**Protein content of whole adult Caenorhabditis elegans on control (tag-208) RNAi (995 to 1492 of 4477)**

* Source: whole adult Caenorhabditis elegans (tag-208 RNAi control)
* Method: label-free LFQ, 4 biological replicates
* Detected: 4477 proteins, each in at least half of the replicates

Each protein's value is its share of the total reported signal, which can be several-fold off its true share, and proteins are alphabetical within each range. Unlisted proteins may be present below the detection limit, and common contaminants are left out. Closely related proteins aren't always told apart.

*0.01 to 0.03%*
Symbol	Protein
4D656	Endoplasmic reticulum transmembrane protein
aagr-2	Acid Alpha Glucosidase Relate
acds-10	ACaD (ACAD, acyl-CoA Dehydrogenase) Sequence homolog
acin-1	ACINus (Mammalian Apoptotic Chromatin condensation Inducer in the Nucleus) homolog
acox-1.1	Acyl-coenzyme A oxidase acox-1.1
acox-1.5	Probable acyl-coenzyme A oxidase acox-1.5
acs-14	Fatty Acid CoA Synthetase family
adr-1	A-to-I RNA editing regulator adr-1
agl-1	AGL (Amylo-1,6-GLucosidase, 4-alpha-glucanotransferase) glycogen debranching enzyme
agxt-1	Serine--pyruvate aminotransferase
alp-1	ALP/Enigma encoding
apb-1	AP complex subunit beta
aprt-1	Adenine phosphoribosyltransferase
arf-1	ADP-ribosylation factor 1-like 2
arx-2	Actin-related protein 2
asna-1	ATPase asna-1
asp-13	ASpartyl Protease
asp-2	ASpartyl Protease
asp-3	Aspartic protease 3
B0035.15	Uncharacterized protein B0035.15
B0205.6	cysteine desulfurase
bicd-1	Protein bicaudal D homolog
bre-1	GDP-mannose 4,6 dehydratase 1
bub-3	Mitotic checkpoint protein bub-3
C07A12.7	TOM1-like protein 2
C14B9.2	Probable protein disulfide-isomerase A4
C14C10.5	Proteasome activator complex subunit 4
C14F11.4	AIP3 domain-containing protein
C14F11.6	dTDP-4-dehydrorhamnose 3,5-epimerase
C14H10.3	Pyridoxal-dependent decarboxylase domain-containing protein 1
C17F4.7	MD-2-related lipid-recognition domain-containing protein
C18C4.7	GRIP domain-containing protein
C29E4.12	Protein FMC1 homolog
C30G12.2	DeHydrogenases, Short chain
cah-4	Carbonic AnHydrase
cbl-1	Cystathionine Beta Lyase
CELE_D1054.10	DUF1525 domain-containing protein
CELE_D2045.2	Proteasome component Ecm29 N-terminal domain-containing protein
CELE_E01G4.6	CPG4 domain-containing protein
CELE_F07E5.5	CCHC-type domain-containing protein
CELE_F11C1.5	VWFA domain-containing protein
CELE_F19F10.9	SNU (Yeast Small NUclear ribonucleoprotein associated) homolog
CELE_F20G2.2	DeHydrogenases, Short chain
CELE_F21C10.9	N-acetyltransferase domain-containing protein
CELE_F27C1.6	Small-subunit processome
CELE_F32A11.1	Mitochondrial import inner membrane translocase subunit Tim21
CELE_F32D8.12	D-lactate dehydrogenase (cytochrome)
CELE_F35G12.12	26S proteasome non-ATPase regulatory subunit 5
CELE_F40A3.6	Uncharacterized protein
CELE_F45D11.15	B30.2/SPRY domain-containing protein
CELE_F52B5.2	Protein kinase domain-containing protein
CELE_F53F1.2	NADP-dependent oxidoreductase domain-containing protein
CELE_F56A8.3	Disease resistance R13L4/SHOC-2-like LRR domain-containing protein
CELE_F57F5.1	Peptidase C1A papain C-terminal domain-containing protein
CELE_F57H12.6	DUF148 domain-containing protein
CELE_H06I04.3	Putative rRNA methyltransferase
CELE_H34C03.2	Ubiquitin carboxyl-terminal hydrolase
CELE_K02D7.1	Purine nucleoside phosphorylase
CELE_K05C4.7	Armadillo repeat-containing protein 1
CELE_M153.1	Pyrroline-5-carboxylate reductase
CELE_R12E2.13	MIR domain-containing protein
CELE_T02D1.8	DUF4440 domain-containing protein
CELE_T05H10.1	Ubiquitin carboxyl-terminal hydrolase
CELE_T22C1.6	Transport and Golgi organization protein 1 homolog
CELE_T28C6.7	Kinesin motor domain-containing protein
CELE_T28D6.6	Developmentally-regulated GTP-binding protein 1
CELE_W01B11.6	Thioredoxin domain-containing protein
CELE_W05F2.3	Transmembrane protein
CELE_Y105E8A.11	BolA-like protein 3
CELE_Y16B4A.2	Carboxypeptidase
CELE_Y37A1B.5	Methanethiol oxidase
CELE_Y38F2AR.9	Protein transport protein Sec61 subunit beta
CELE_Y47G6A.22	DeHydrogenases, Short chain
CELE_Y48G10A.1	S-formylglutathione hydrolase
CELE_Y56A3A.7	Homeobox protein cut-like
CELE_Y59E9AL.2	Nematode Specific Peptide family
CELE_Y69A2AR.3	NADH dehydrogenase [ubiquinone] flavoprotein 3, mitochondrial
CELE_Y69E1A.2	Nematode Specific Peptide family
CELE_Y71H2AM.4	NADH dehydrogenase [ubiquinone] 1 subunit C2
CELE_Y73E7A.1	Coiled-coil domain-containing protein
CELE_Y73F8A.27	2Fe-2S ferredoxin-type domain-containing protein
CELE_ZK1055.7	Protein F37C4.5
CELE_ZK1248.11	E3 SUMO-protein ligase NSE2
CELE_ZK1320.9	Acetyl-CoA hydrolase
CELE_ZK6.11	CUB_2 domain-containing protein
CELE_ZK856.7	Secreted protein
chp-1	Cysteine and histidine-rich domain-containing protein 1
cnx-1	Calnexin
cpna-1	Copine family protein 1
cra-1	N-terminal acetyltransferase B complex subunit NAA25 homolog
crn-3	Exosome complex component 10 homolog
ctsa-3.1	Serine carboxypeptidase ctsa-3.1
cyk-4	CYtoKinesis defect
cysl-2	Bifunctional L-3-cyanoalanine synthase/cysteine synthase
D2005.3	Uncharacterized protein D2005.3
dbn-1	DreBriN 1/DreBriN-like (Where Drebrin is from Developmentally REgulated BRaIN protein) family homolog
ddx-15	Pre-mRNA-splicing factor ATP-dependent RNA helicase ddx-15
ddx-19	DEAD boX helicase homolog
decr-1.1	Uncharacterized oxidoreductase F53C11.3
did-2	Doa4-Independent Degradation, homologous to yeast Did2
dis-3	Probable exosome complex exonuclease RRP44
djr-1.1	Glutathione-independent glyoxalase DJR-1.1
dnc-1	DyNactin Complex component
dnc-3	DyNactin Complex component
dpf-4	Dipeptidyl Peptidase Four (IV) family
drr-2	Dietary Restriction Response (WT but not eat-2 lifespan increased)
dyrb-1	Dynein light chain roadblock
ebp-2	Microtubule End Binding Protein
ech-4	Enoyl-CoA Hydratase
eif-2beta	Eukaryotic translation initiation factor 2 subunit 2
eif-6	Eukaryotic translation initiation factor 6
emb-4	Intron-binding protein aquarius
emb-8	NADPH--cytochrome P450 reductase
ensa-1	ENdoSulfine Alpha
F52B11.2	Probable phosphomannomutase
F53E2.2	Actin-depolymerizing factor 1, isoforms a/b
F54A3.5	MICOS complex subunit Mic10
fat-4	Delta(5) fatty acid desaturase fat-4
fubl-1	K Homology domain-containing protein
gcs-1	Glutamate--cysteine ligase
gcsh-1	Glycine cleavage system H protein
gfat-1	Glutamine-Fructose 6-phosphate AminoTransferase homolog
gln-6	GLutamiNe synthetase (Glutamate-ammonia ligase)
gly-8	Probable N-acetylgalactosaminyltransferase 8
grd-14	GRounDhog (Hedgehog-like family)
gst-10	Glutathione S-transferase P 10
gst-36	Probable glutathione S-transferase gst-36
gyg-1	Glycogenin-1
haly-1	Histidine ammonia-lyase
hgo-1	Homogentisate 1,2-dioxygenase
him-1	Structural maintenance of chromosomes protein 1
hint-1	Histidine triad nucleotide-binding protein 1
hrde-1	Argonaute protein hrde-1
hsp-17	Heat Shock Protein
hsp-43	Heat Shock Protein
hsr-9	Protein hsr-9
idhb-1	Probable isocitrate dehydrogenase [NAD] subunit beta, mitochondrial
ifa-4	Intermediate filament protein ifa-4
ifp-1	Intermediate filament protein ifp-1
ima-3	Importin subunit alpha-3
ivns-1	Influenza Virus NS1a (A) binding protein homolog
K02D10.1	Putative NipSnap protein K02D10.1
K07C11.7	UPF0046 protein K07C11.7
kin-19	Casein kinase I isoform alpha
lbp-7	Fatty acid-binding protein homolog 7
lcmt-1	Leucine carboxyl methyltransferase 1
lec-3	32 kDa beta-galactoside-binding lectin lec-3
lec-4	Galectin
let-70	Ubiquitin-conjugating enzyme E2 2
let-716	rRNA biogenesis protein RRP5
let-721	Electron transfer flavoprotein-ubiquinone oxidoreductase, mitochondrial
let-767	Very-long-chain 3-oxooacyl-coA reductase let-767
lonp-1	Lon protease homolog, mitochondrial
lpd-7	Pescadillo homolog
lron-7	ELRR (Extracellular Leucine-Rich Repeat) ONly
lsm-8	LSM Sm-like protein
mcm-2	DNA helicase
mcm-4	DNA replication licensing factor mcm-4
mct-3	MonoCarboxylate Transporter family
mex-5	Zinc finger protein mex-5
mma-1	Leucine-rich PPR motif-containing protein, mitochondrial
moag-4	Modifier of protein aggregation 4
mog-2	Probable U2 small nuclear ribonucleoprotein A'
moma-1	MICOS complex subunit MIC27
mpc-1	Probable mitochondrial pyruvate carrier 1
mpst-1	Putative thiosulfate sulfurtransferase mpst-1
mrp-5	Multidrug resistance-associated protein 5
mrpl-50	Mitochondrial Ribosomal Protein, Large
msa-1	Microfilaria Surface-Associated protein
mtss-1	Single-stranded DNA-binding protein, mitochondrial
nduf-7	Probable NADH dehydrogenase [ubiquinone] iron-sulfur protein 7, mitochondrial
nid-1	NIDogen (Basement membrane protein)
nkat-3	Nematode Kynurenine AminoTransferase
nlp-40	Neuropeptide-like peptides nlp-40
nlt-1	Non-specific lipid-transfer protein-like 1
npp-10	Nuclear pore complex protein Nup98-Nup96
npp-12	Nuclear Pore complex Protein
npp-16	Nuclear pore complex protein npp-16
npp-7	Nuclear Pore complex Protein
nsf-1	Vesicle-fusing ATPase
ntl-3	NOT-Like (Yeast CCR4/NOT complex component)
nuo-3	NADH Ubiquinone Oxidoreductase
nuo-6	NADH Ubiquinone Oxidoreductase
oma-2	CCCH-type zinc finger protein oma-2
osm-11	Notch ligand osm-11
pab-2	Polyadenylate-binding protein
paic-1	Probable multifunctional protein ADE2
pat-2	Integrin alpha pat-2
pbs-3	Proteasome subunit beta type-3
pbs-7	Proteasome subunit beta
pfd-6	Probable prefoldin subunit 6
phy-2	Prolyl 4-hydroxylase subunit alpha-2
pinn-1	Peptidyl-prolyl cis-trans isomerase
plst-1	PLaSTin (Actin bundling protein) homolog
pptr-1	Serine/threonine-protein phosphatase 2A regulatory subunit pptr-1
ppw-1	Piwi-like protein
pqn-52	Prion-like-(Q/N-rich)-domain-bearing protein
prdx-6	PeRoxireDoXin
pyk-2	Pyruvate kinase
qdpr-1	Quinoid DihydroPteridine Reductase
R12E2.11	Orotate phosphoribosyltransferase
ran-4	Probable nuclear transport factor 2
rnr-2	Ribonucleoside-diphosphate reductase small chain
rpl-29	60S ribosomal protein L29
rpl-38	Large ribosomal subunit protein eL38
ruvb-2	RuvB-like 2
sdha-2	Succinate dehydrogenase [ubiquinone] flavoprotein subunit, mitochondrial
sftb-1	Splicing Factor ThreeB (3b) Subunit homolog
skpo-3	ShK domain and PerOxidase domain containing protein
sma-1	Spectrin beta chain
snap-29	Soluble NSF attachment protein 29
snr-4	Probable small nuclear ribonucleoprotein Sm D2
snr-7	Probable small nuclear ribonucleoprotein G
snx-3	Sorting NeXin
srp-7	Serine or cysteine protease inhibitor
SRP54	Signal recognition particle 54 kDa protein
srpa-68	Signal recognition particle subunit SRP68
srpa-72	Signal recognition particle subunit SRP72
srrt-1	Serrate RNA effector molecule homolog
swsn-3	SWI/SNF nucleosome remodeling complex component
T20B12.7	Anamorsin homolog
T23D8.3	Protein LTV1 homolog
T26C12.1	2-hydroxyacyl-CoA lyase 2
tac-1	Transforming acid coiled-coil-containing protein 1
tag-151	Pre-rRNA-processing protein TSR1 homolog
tag-18	Uncharacterized protein
tbb-1	Tubulin beta chain
tdo-2	Tryptophan 2,3-dioxygenase
test-1	Vertebrate proteoglycan TESTican homolog
tiar-1	Cytotoxic granule-associated RNA binding protein tiar-1
tin-10	Mitochondrial import inner membrane translocase subunit Tim10
tni-3	Troponin I 3
tnt-4	TropoNin T
tomm-70	Mitochondrial import receptor subunit tomm-70
ttr-14	TransThyretin-Related family domain
ttr-31	TransThyretin-Related family domain
ttr-36	TransThyretin-Related family domain
ttr-45	TransThyretin-Related family domain
ttr-6	TransThyretin-Related family domain
uaf-1	Splicing factor U2AF 65 kDa subunit
ubc-9	SUMO-conjugating enzyme UBC9
ubxn-2	UBX domain-containing protein 2
ucr-2.3	Ubiquinol-Cytochrome c oxidoReductase complex
ugt-47	Putative UDP-glucuronosyltransferase ugt-47
ule-5	Uterine Lumin Expressed/locailized
umps-1	Uridine 5'-monophosphate synthase
unc-108	Ras-related protein Rab-2
unc-57	Endophilin-A homolog
unc-78	Actin-interacting protein 1
vha-5	V-type proton ATPase 116 kDa subunit a 2
vps-4	Related to yeast Vacuolar Protein Sorting factor
xpo-1	EXPOrtin (Nuclear export receptor)
Y37D8A.2	Putative phospholipase B-like 1
Y45F10C.4	UPF0375 protein Y45F10C.4
Y92H12BR.3	Uncharacterized protein Y92H12BR.3
yop-1	Receptor expression-enhancing protein
zbp-1	Zipcode Binding Protein homolog
zig-11	2 (Zwei) IG domain protein
ZK1307.1	Uncharacterized protein ZK1307.1
ZK632.4	Probable mannose-6-phosphate isomerase
ZK673.2	Probable adenylate kinase isoenzyme ZK673.2
zyg-9	Zygote defective protein 9

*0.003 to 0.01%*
Gene	Description
abtm-1	ABC Transporter, Mitochondrial
abts-1	Anion exchange protein
acox-1.2	Acyl-coenzyme A oxidase acox-1.2
acs-1	Fatty Acid CoA Synthetase family
act-3/act-1	Actin-3
ain-2	ALG-1 INteracting protein
alh-7	ALdehyde deHydrogenase
ama-1	DNA-directed RNA polymerase II subunit RPB1
apy-1	Apyrase apy-1
arrd-25	ARRestin Domain protein
art-1	Probable very-long-chain enoyl-CoA reductase art-1
asg-1	Probable ATP synthase subunit g 1, mitochondrial
asp-5	ASpartyl Protease
ath-1	Acyl protein THioesterase family
B0395.3	Choline/carnitine acyltransferase domain-containing protein
blos-2	Biogenesis of lysosome-related organelles complex 1 subunit 2
C01B10.8	Methyltransferase domain-containing protein
C01F1.3	dTDP-D-glucose 4,6-dehydratase
C01G8.1	Uncharacterized protein
C02B10.4	RRM domain-containing protein
C08B11.9	Uncharacterized protein C08B11.9
C16A3.5	NADH dehydrogenase [ubiquinone] 1 beta subcomplex subunit 9
C18A3.3	Probable rRNA-processing protein EBP2 homolog
C24H12.4	RNA helicase
C29F5.1	START domain-containing protein
C44B7.5	Uncharacterized protein C44B7.5
cal-5	CALmodulin related genes
cap-2	F-actin-capping protein subunit beta
cbs-1	Cystathionine beta-synthase cbs-1
ccar-1	CCAR1 homolog
cdd-2	Cytidine deaminase
CELE_D1086.3	T20D4.11-like domain-containing protein
CELE_F01F1.2	COX assembly mitochondrial protein
CELE_F17A9.4	NADH:flavin oxidoreductase/NADH oxidase N-terminal domain-containing protein
CELE_F26F4.12	ANK_REP_REGION domain-containing protein
CELE_F35D11.4	CYTH domain-containing protein
CELE_F37C12.3	Acyl carrier protein
CELE_F38A1.8	SRP54-type proteins GTP-binding domain-containing protein
CELE_F39H12.3	RIIa domain-containing protein
CELE_F48E3.4	Peptidase S1 domain-containing protein
CELE_F53H4.2	DUF19 domain-containing protein
CELE_F54C9.3	Ovule protein
CELE_F56D5.6	FK506-binding protein 5-like
CELE_F58B4.5	CHK kinase-like domain-containing protein
CELE_F59A2.2	Uncharacterized protein
CELE_H06H21.8	CHK kinase-like domain-containing protein
CELE_JC8.2	WD_REPEATS_REGION domain-containing protein
CELE_K01D12.15	DNA-binding protein
CELE_K04C2.2	DNA polymerase V
CELE_K06G5.1	VWFA domain-containing protein
CELE_K07C5.2	NADP-dependent oxidoreductase domain-containing protein
CELE_K11B4.1	Ig-like domain-containing protein
CELE_M05D6.6	TAil-Anchored Protein
CELE_M57.2	Geranylgeranyl transferase type-2 subunit alpha
CELE_R148.3	DUF2846 domain-containing protein
CELE_T04F3.1	Aminotransferase class I/classII large domain-containing protein
CELE_T10B5.3	Small-subunit processome Utp12 domain-containing protein
CELE_T19D12.4	VWFA domain-containing protein
CELE_T21H3.1	Fungal lipase-type domain-containing protein
CELE_T24B8.3	Prothymosin alpha
CELE_T25B9.1	Aminotransferase class I/classII large domain-containing protein
CELE_W04C9.4	Uncharacterized protein
CELE_W05B5.1	Uncharacterized protein
CELE_Y106G6H.14	Osteoclast-stimulating factor 1
CELE_Y37D8A.19	Secreted protein
CELE_Y45G5AL.1	Late endosomal/lysosomal adaptor and MAPK and MTOR activator 1
CELE_Y46E12BL.2	Ribosomal RNA-processing protein 12-like conserved domain-containing protein
CELE_Y50D4B.4	PAW domain-containing protein
CELE_Y54E10A.6	B3/B4 tRNA-binding domain-containing protein
CELE_Y54E5A.5	Polysaccharide biosynthesis domain-containing protein
CELE_Y55F3BR.6	SHSP domain-containing protein
CELE_Y57G11B.5	DUF19 domain-containing protein
CELE_Y60A3A.9	GOLD domain-containing protein
CELE_Y71H2AM.13	Carboxylesterase type B domain-containing protein
CELE_Y7A5A.1	Delta(24)-sterol reductase
CELE_Y94H6A.10	Ulp1 protease family, C-terminal catalytic domain containing protein
CELE_Y97E10AR.6	BSD domain-containing protein
CELE_ZK829.7	Enoyl reductase (ER) domain-containing protein
cisd-3.2	CDGSH Iron Sulfur Domain protein homolog
cle-1	CLE-1C protein
clec-1	C-type LECtin
clec-50	C-type LECtin
clec-63	C-type LECtin
clp-1	Calpain clp-1
col-124	COLlagen
col-140	COLlagen
cpz-2	CathePsin Z
csn-3	COP9 signalosome complex subunit 3
ctc-2	Cytochrome c oxidase subunit 2
ctl-2	Peroxisomal catalase 1
ctsa-1.2	Serine carboxypeptidase ctsa-1.2
cul-1	Cullin-1
czw-1	Centromere/kinetochore protein zw10 homolog
dct-6	Protein dct-6
dlg-1	Disks large homolog 1
dnj-29	DNaJ domain (Prokaryotic heat shock protein)
drp-1	Dynamin-1-like protein drp-1
dtmk-1	Thymidylate kinase
dyci-1	DYnein Chain, light Intermediate
dyn-1	Dynamin
eea-1	EEA1 (Early Endosome Antigen, Rab effector) homolog
eif-1.a	Eukaryotic Initiation Factor
elo-1	Long chain fatty acid elongase 1
emb-9	Collagen alpha-1(IV) chain
eps-8	EPS (Human endocytosis) related
erp-44.1	Endoplasmic Reticulum Protein homolog
F10G2.1	UPF0376 protein F10G2.1
F45G2.8	Mitochondrial import inner membrane translocase subunit tim-16
F46B6.12	UPF0587 protein F46B6.12
fard-1	Fatty acyl-CoA reductase
fars-2	Phenylalanyl Amino-acyl tRNA Synthetase
fkb-3	Peptidylprolyl isomerase
folt-2	Folate-like transporter 2
goa-1	Guanine nucleotide-binding protein G(o) subunit alpha
golg-2	GOLGi associated coiled-coil protein homolog
gop-3	SAM50-like protein gop-3
gpx-5	Glutathione peroxidase
gss-1	Glutathione synthetase
gst-13	Glutathione S-Transferase
gst-28	Glutathione S-Transferase
gst-39	Glutathione S-Transferase
guk-1	GUanylate Kinase
haf-9	HAlF transporter (PGP related)
hgrs-1	Hepatocyte Growth factor-Regulated TK Substrate (HRS) family
hil-4	Histone H1.4
his-24	Histone 24
hmg-1.2	High mobility group protein 1.2
hmg-11	HMG
hmg-5	HMG box-containing protein 5
imb-1	IMportin Beta family
irg-7	Protein irg-7
K02F3.2	Probable calcium-binding mitochondrial carrier K02F3.2
K11H12.1	Putative bolA-like protein K11H12.1
K12H4.5	Uncharacterized protein K12H4.5
lbp-4	Fatty acid-binding protein homolog 4
lec-8	Probable galaptin lec-8
lmp-1	LAMP family protein lmp-1
lpd-8	LiPid Depleted
lsm-3	LSM Sm-like protein
ltah-1.1	Aminopeptidase ltah-1.1
ltah-1.2	LeukoTriene A4 Hydrolase homolog
mag-1	Protein mago nashi homolog
mcm-5	DNA replication licensing factor mcm-5
mcm-7	DNA replication licensing factor MCM7
metr-1	Probable methionine synthase
mev-1	Succinate dehydrogenase cytochrome b560 subunit, mitochondrial
mex-1	C3H1-type domain-containing protein
mrpl-24	Large ribosomal subunit protein uL24m
mrpl-44	Large ribosomal subunit protein mL44
mrps-5	Small ribosomal subunit protein uS5m
mtr-4	mRNA transport homolog 4
mvk-1	MeValonate Kinase
ncbp-1	Nuclear cap-binding protein subunit 1
nck-1	NCK (Non-Catalytic region of tyrosine Kinase) adaptor protein family
ndub-2	Probable NADH dehydrogenase [ubiquinone] 1 beta subcomplex subunit 2, mitochondrial
ndus-8	Probable NADH dehydrogenase [ubiquinone] iron-sulfur protein 8, mitochondrial
npl-4.1	Nuclear protein localization protein 4 homolog 1
npp-13	Nuclear pore protein
npp-4	Nuclear Pore complex Protein
nra-2	Nicalin
nxt-1	NTF2-related export protein
oig-2	One IG domain
ostb-1	Dolichyl-diphosphooligosaccharide--protein glycosyltransferase 48 kDa subunit
ostd-1	Dolichyl-diphosphooligosaccharide--protein glycosyltransferase subunit 2
otub-1	Ubiquitin thioesterase otubain-like
oxy-5	Uncharacterized protein
pabp-2	PolyA Binding Protein (Nuclear)
pat-3	Integrin beta pat-3
pbs-1	Proteasome subunit beta type
pcyt-1	Putative choline-phosphate cytidylyltransferase
pfn-3	Profilin-3
pgam-5	Serine/threonine-protein phosphatase Pgam5, mitochondrial
pid-3	Protein pid-3
pnn-1	PiNiN nuclear speckle-associated protein and splicing factor homolog
pph-5	Serine/threonine-protein phosphatase 5
ppw-2	Piwi-like protein
prg-1	Piwi-like protein
R102.4	Uncharacterized protein R102.4
ran-2	Ran GTPase-activating protein 2
rbm-3.1	RNA Binding Motif protein homolog
rmd-1	Regulator of microtubule dynamics protein 1
rpac-40	RNA Polymerase I/III (A/C) shared subunit
rpia-1	Probable-ribose 5-phosphate isomerase
rps-29	Ribosomal Protein, Small subunit
sds-22	Protein phosphatase 1 regulatory subunit SDS22 homolog
sec-16A.1	Protein transport protein sec-16A.1
sftb-2	Splicing Factor ThreeB (3b) Subunit homolog
skr-7	Skp1-related protein
smc-3	Structural maintenance of chromosomes protein 3
snr-6	Probable small nuclear ribonucleoprotein E
snx-6	Sorting NeXin
spcs-2	Signal peptidase complex subunit 2
spp-14	SaPosin-like Protein family
spp-17	SaPosin-like Protein family
spt-16	FACT complex subunit spt-16
srap-1	Serine Rich Adhesion Protein-like
stt-3	Dolichyl-diphosphooligosaccharide--protein glycosyltransferase subunit stt-3
sup-1	Protein SUP-1
tag-225	Putative metalloproteinase inhibitor tag-225
tat-4	Phospholipid-transporting ATPase
tbg-1	Tubulin gamma chain
tofu-6	Embryonic developmental protein tofu-6
tomm-20	Mitochondrial import receptor subunit TOM20 homolog
tomm-22	Mitochondrial import receptor subunit TOM22 homolog
tomm-40	Mitochondrial import receptor subunit TOM40 homolog
trx-2	Probable thioredoxin-2
ttc-1	TeTratriCopeptide repeat domain protein related
ttc-36	Tetratricopeptide repeat protein 36
ttc-4	TeTratriCopeptide repeat domain protein related
ttll-12	Tubulin--tyrosine ligase-like protein 12
ttr-17	TransThyretin-Related family domain
ttr-18	TransThyretin-Related family domain
ttr-24	TransThyretin-Related family domain
ttr-34	TransThyretin-Related family domain
ttx-7	Inositol monophosphatase ttx-7
twf-2	TWinFilin actin binding protein homolog
ubc-13	Ubiquitin-conjugating enzyme E2 13
ubc-7	Probable ubiquitin-conjugating enzyme E2 7
uev-1	Ubiquitin-conjugating enzyme E2 variant 1
ufd-3	Ubiquitin fusion degradation protein 3 homolog
ufl-1	E3 UFM1-protein ligase 1 homolog
ugt-12	UDP-GlucuronosylTransferase
ugt-22	UDP-glucuronosyltransferase
ugt-46	Putative UDP-glucuronosyltransferase ugt-46
ugt-62	UDP-glucuronosyltransferase
unc-43	Calcium/calmodulin-dependent protein kinase type II
unc-45	UNC-45
unc-95	LIM domain-containing protein unc-95
vha-19	V-type proton ATPase subunit S1
wdr-12	Ribosome biogenesis protein WDR12 homolog
wdr-4	tRNA (guanine-N(7)-)-methyltransferase non-catalytic subunit
Y43F8C.13	Nucleoside hydrolase
Y53F4B.39	Beta-lactamase-like protein 2 homolog
Y54E10A.10	Ribosome production factor 2 homolog
ztf-7	Zinc finger protein ztf-7
zyx-1	Zyxin